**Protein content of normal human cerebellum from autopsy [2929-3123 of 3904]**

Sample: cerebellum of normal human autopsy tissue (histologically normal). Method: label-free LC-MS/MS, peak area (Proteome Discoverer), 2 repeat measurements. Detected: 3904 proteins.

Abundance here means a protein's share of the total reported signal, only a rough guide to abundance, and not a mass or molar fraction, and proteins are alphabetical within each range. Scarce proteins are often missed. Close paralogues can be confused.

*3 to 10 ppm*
ACOT8 – Acyl-coenzyme A thioesterase 8
ADAP1 – Arf-GAP with dual PH domain-containing protein 1
ADSS2 – Adenylosuccinate synthetase isozyme 2
AFDN – Afadin
AGAP1 – Arf-GAP with GTPase, ANK repeat and PH domain-containing protein 1
AGAP2 – Arf-GAP with GTPase, ANK repeat and PH domain-containing protein 2
AIMP1 – Aminoacyl tRNA synthase complex-interacting multifunctional protein 1
AKR1D1 – Aldo-keto reductase family 1 member D1
APC – Adenomatous polyposis coli protein
APLP1 – Amyloid beta precursor like protein 1
APLP2 – Amyloid beta precursor like protein 2
APOC3 – Apolipoprotein C-III
ARFGAP2 – ADP-ribosylation factor GTPase-activating protein 2
ARFIP2 – Arfaptin-2
ARHGAP35 – Rho GTPase-activating protein 35
ARHGEF12 – Rho guanine nucleotide exchange factor 12
ARMH3 – Armadillo-like helical domain-containing protein 3
ASMTL – Probable bifunctional dTTP/UTP pyrophosphatase/methyltransferase protein
ATAT1 – Alpha-tubulin N-acetyltransferase 1
ATPAF1 – ATP synthase mitochondrial F1 complex assembly factor 1
BAG4 – BAG family molecular chaperone regulator 4
BCAP29 – B-cell receptor-associated protein 29
BCAT2 – Branched-chain-amino-acid aminotransferase, mitochondrial
BTN2A1 – Butyrophilin subfamily 2 member A1
C5 – Complement C5
CAMK1 – Calcium/calmodulin-dependent protein kinase type 1
CAMSAP2 – Calmodulin-regulated spectrin-associated protein 2
CARMIL1 – F-actin-uncapping protein LRRC16A
CBR4 – 3-oxoacyl-[acyl-carrier-protein] reductase
CCAR1 – Cell division cycle and apoptosis regulator protein 1
CD14 – Monocyte differentiation antigen CD14
CDK11B – Cyclin-dependent kinase 11B
CDR2L – Cerebellar degeneration-related protein 2-like
CHCHD6 – MICOS complex subunit MIC25
CHD5 – Chromodomain-helicase-DNA-binding protein 5
CLPP – ATP-dependent Clp protease proteolytic subunit, mitochondrial
COA6 – Cytochrome c oxidase assembly factor 6 homolog
COPS7B – COP9 signalosome complex subunit 7b
COQ5 – 2-methoxy-6-polyprenyl-1,4-benzoquinol methylase, mitochondrial
COQ6 – Ubiquinone biosynthesis monooxygenase COQ6, mitochondrial
CPPED1 – Serine/threonine-protein phosphatase CPPED1
CROCC2 – Ciliary rootlet coiled-coil protein 2
CSK – Tyrosine-protein kinase CSK
CSNK1G3 – Casein kinase I isoform gamma-3
CTPS1 – CTP synthase 1
CYB5R2 – NADH-cytochrome b5 reductase 2
DAG1 – Dystroglycan 1
DBNL – Drebrin-like protein
DCTN6 – Dynactin subunit 6
DDX18 – ATP-dependent RNA helicase DDX18
DDX23 – Probable ATP-dependent RNA helicase DDX23
DHRS7 – Dehydrogenase/reductase SDR family member 7
DIAPH1 – Protein diaphanous homolog 1
DNAJA4 – DnaJ homolog subfamily A member 4
DOCK9 – Dedicator of cytokinesis protein 9
DPP9 – Dipeptidyl peptidase 9
EEFSEC – Selenocysteine-specific elongation factor
EGFR – Epidermal growth factor receptor
EIF1 – Eukaryotic translation initiation factor 1
EIF1AX – Eukaryotic translation initiation factor 1A, X-chromosomal
EIF1AY – Eukaryotic translation initiation factor 1A, Y-chromosomal
EIF2A – Eukaryotic translation initiation factor 2A
EIF2AK2 – Interferon-induced, double-stranded RNA-activated protein kinase
EIF3L – Eukaryotic translation initiation factor 3 subunit L
EIF3M – Eukaryotic translation initiation factor 3 subunit M
ELMOD1 – ELMO domain-containing protein 1
ELP1 – Elongator complex protein 1
EPHB2 – Ephrin type-B receptor 2
EPHB4 – Ephrin type-B receptor 4
EXOC1 – Exocyst complex component 1
EXOC8 – Exocyst complex component 8
FGF1 – Fibroblast growth factor 1
FZD7 – Frizzled-7
GAA – Lysosomal alpha-glucosidase
GABBR1 – Gamma-aminobutyric acid type B receptor subunit 1
GABRA2 – Gamma-aminobutyric acid receptor subunit alpha-2
GABRA3 – Gamma-aminobutyric acid receptor subunit alpha-3
GABRA5 – Gamma-aminobutyric acid receptor subunit alpha-5
GMPR – GMP reductase 1
GORASP2 – Golgi reassembly-stacking protein 2
GRM7 – Metabotropic glutamate receptor 7
GTF2H1 – General transcription factor IIH subunit 1
HACE1 – E3 ubiquitin-protein ligase HACE1
HARS1 – Histidine--tRNA ligase, cytoplasmic
HDAC4 – Histone deacetylase 4
HDGFL2 – Hepatoma-derived growth factor-related protein 2
HIKESHI – Protein Hikeshi
HSPBP1 – Hsp70-binding protein 1
INPP4B – Inositol polyphosphate 4-phosphatase type II
ITFG1 – T-cell immunomodulatory protein
KCNAB1 – Voltage-gated potassium channel subunit beta-1
KCNC3 – Voltage-gated potassium channel KCNC3
KCND3 – A-type voltage-gated potassium channel KCND3
LACTB – Serine beta-lactamase-like protein LACTB, mitochondrial
LMAN1 – Protein ERGIC-53
LPCAT4 – Lysophospholipid acyltransferase LPCAT4
LSM1 – U6 snRNA-associated Sm-like protein LSm1
LSM14A – Protein LSM14 homolog A
LYPLA2 – Acyl-protein thioesterase 2
MARK4 – MAP/microtubule affinity-regulating kinase 4
MBD3 – Methyl-CpG-binding domain protein 3
ME1 – NADP-dependent malic enzyme
MECR – Enoyl-[acyl-carrier-protein] reductase, mitochondrial
MEGF9 – Multiple epidermal growth factor-like domains protein 9
MEMO1 – Protein MEMO1
MLYCD – Malonyl-CoA decarboxylase, mitochondrial
MOGS – Mannosyl-oligosaccharide glucosidase
MPRIP – Myosin phosphatase Rho-interacting protein
MRPL4 – Large ribosomal subunit protein uL4m
MSRA – Mitochondrial peptide methionine sulfoxide reductase
MT-ND5 – NADH-ubiquinone oxidoreductase chain 5
MT1F – Metallothionein-1F
MTDH – Protein LYRIC
MVP – Major vault protein
NAA25 – N-alpha-acetyltransferase 25, NatB auxiliary subunit
NAPRT – Nicotinate phosphoribosyltransferase
NCBP1 – Nuclear cap-binding protein subunit 1
NHEJ1 – Non-homologous end-joining factor 1
NHERF2 – Na(+)/H(+) exchange regulatory cofactor NHE-RF2
NMT1 – Glycylpeptide N-tetradecanoyltransferase 1
NT5C1A – Cytosolic 5'-nucleotidase 1A
NUDT16 – U8 snoRNA-decapping enzyme
NUDT5 – ADP-sugar pyrophosphatase
NUP35 – Nucleoporin NUP35
OCIAD1 – OCIA domain-containing protein 1
OGFR – Opioid growth factor receptor
OSBPL1A – Oxysterol-binding protein-related protein 1
OXLD1 – Oxidoreductase-like domain-containing protein 1
PAIP1 – Polyadenylate-binding protein-interacting protein 1
PDPR – Pyruvate dehydrogenase phosphatase regulatory subunit, mitochondrial
PIGS – GPI-anchor transamidase component PIGS
PIK3R1 – Phosphatidylinositol 3-kinase regulatory subunit alpha
PLEKHA6 – Pleckstrin homology domain-containing family A member 6
PLXNC1 – Plexin-C1
PMPCA – Mitochondrial-processing peptidase subunit alpha
PNPLA6 – Patatin-like phospholipase domain-containing protein 6
POGZ – Pogo transposable element with ZNF domain
PPM1E – Protein phosphatase 1E
PPP1R12A – Protein phosphatase 1 regulatory subunit 12A
PRKCD – Protein kinase C delta type
PRPF3 – U4/U6 small nuclear ribonucleoprotein Prp3
PTPRE – Receptor-type tyrosine-protein phosphatase epsilon
PYCARD – Apoptosis-associated speck-like protein containing a CARD
QARS1 – Glutamine--tRNA ligase
RAB23 – Ras-related protein Rab-23
RAB3IP – Rab-3A-interacting protein
RAPGEF2 – Rap guanine nucleotide exchange factor 2
RASAL2 – Ras GTPase-activating protein nGAP
RDH13 – Retinol dehydrogenase 13
RDH14 – Retinol dehydrogenase 14
RMDN3 – Regulator of microtubule dynamics protein 3
RPS6KB1 – Ribosomal protein S6 kinase beta-1
RPS6KB2 – Ribosomal protein S6 kinase beta-2
RUSF1 – RUS family member 1
SARNP – SAP domain-containing ribonucleoprotein
SART1 – U4/U6.U5 tri-snRNP-associated protein 1
SCAF4 – SR-related and CTD-associated factor 4
SCAF8 – SR-related and CTD-associated factor 8
SERPINA10 – Protein Z-dependent protease inhibitor
SF1 – Splicing factor 1
SFXN5 – Sideroflexin-5
SLC25A10 – Mitochondrial dicarboxylate carrier
SMARCA2 – SWI/SNF-related matrix-associated actin-dependent regulator of chromatin subfamily A member 2
SPARCL1 – SPARC-like protein 1
SPAST – Spastin
SPG7 – Mitochondrial inner membrane m-AAA protease component paraplegin
SPIRE1 – Protein spire homolog 1
SQSTM1 – Sequestosome-1
SRPK2 – SRSF protein kinase 2
STAG1 – Cohesin subunit SA-1
STAG2 – Cohesin subunit SA-2
STK26 – Serine/threonine-protein kinase 26
STMN3 – Stathmin-3
SUN2 – SUN domain-containing protein 2
SYNGAP1 – Ras/Rap GTPase-activating protein SynGAP
SYNM – Synemin
TBC1D10B – TBC1 domain family member 10B
TBC1D13 – TBC1 domain family member 13
TBCE – Tubulin-specific chaperone E
TERF2 – Telomeric repeat-binding factor 2
TMEM167A – Protein kish-A
TRIM32 – E3 ubiquitin-protein ligase TRIM32
TRIM33 – E3 ubiquitin-protein ligase TRIM33
TSG101 – Tumor susceptibility gene 101 protein
UBE3B – Ubiquitin-protein ligase E3B
UBE3C – Ubiquitin-protein ligase E3C
UCHL5 – Ubiquitin carboxyl-terminal hydrolase isozyme L5
USP10 – Ubiquitin carboxyl-terminal hydrolase 10
VWF – von Willebrand factor
WASL – Actin nucleation-promoting factor WASL
WDR13 – WD repeat-containing protein 13
WDR5 – WD repeat-containing protein 5
YBX1 – Y-box-binding protein 1
ZC2HC1A – Zinc finger C2HC domain-containing protein 1A
ZSWIM8 – Zinc finger SWIM domain-containing protein 8